# Uncharacterized transporter ZMO1681 (ZMO1681) in Zymomonas mobilis [Q5NLV5]

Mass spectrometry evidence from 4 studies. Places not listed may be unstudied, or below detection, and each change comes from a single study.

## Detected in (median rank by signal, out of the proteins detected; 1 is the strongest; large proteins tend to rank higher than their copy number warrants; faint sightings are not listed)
- cultured cells | #910 of 1500 (3 studies, 640 to 980)

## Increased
- lignocellulose-derived inhibitors vs none, mid-glucose phase, in xylose-utilizing Zymomonas mobilis 2032 cells fermenting synthetic hydrolysate: 1.6× (n=3)
- lignocellulose-derived inhibitors vs none, late-glucose phase, in xylose-utilizing Zymomonas mobilis 2032 cells fermenting synthetic hydrolysate: 1.6× (n=3)
- lignocellulose-derived inhibitors vs none, early-xylose phase, in xylose-utilizing Zymomonas mobilis 2032 cells fermenting synthetic hydrolysate: 1.5× (n=3)
- lignocellulose-derived inhibitors vs none, late-xylose phase, in xylose-utilizing Zymomonas mobilis 2032 cells fermenting synthetic hydrolysate: 1.6× (n=3)
- 100% hydrolysate vs minimal medium, in Zymomonas mobilis ZM4 cultures grown anaerobically: 2.2× (n=3)

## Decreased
- aerobic vs anaerobic growth, rich medium, growth phase, in Zymomonas mobilis ZM4 cells grown in rich medium with glucose: 1.9× (n=3)
- aerobic vs anaerobic growth, rich medium, stationary phase, in Zymomonas mobilis ZM4 cells grown in rich medium with glucose: 2.4× (n=3)
- minimal vs rich medium, anaerobic, growth phase, in Zymomonas mobilis ZM4 cells grown in minimal medium with glucose vs Zymomonas mobilis ZM4 cells grown in rich medium with glucose: 1.9× (n=3)
- minimal vs rich medium, anaerobic, stationary phase, in Zymomonas mobilis ZM4 cells grown in minimal medium with glucose vs Zymomonas mobilis ZM4 cells grown in rich medium with glucose: 2.3× (n=3)
- 50% hydrolysate vs minimal medium, in Zymomonas mobilis ZM4 cultures grown anaerobically: 2.1× (n=3)